Equus caballus Uncharacterized protein (SELENOO) [ENSECAP00000022456]

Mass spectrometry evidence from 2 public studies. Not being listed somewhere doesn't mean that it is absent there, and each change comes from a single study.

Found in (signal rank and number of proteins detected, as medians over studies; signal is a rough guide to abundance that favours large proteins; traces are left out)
left atrium  rank 2100 of 3800 (2 studies, 1500 to 2700)
left ventricle  rank 2100 of 3600 (2 studies, 1500 to 2800)
right atrium  rank 2300 of 3900 (2 studies, 1800 to 2700)
right ventricle  rank 2900 of 4600 (1 study)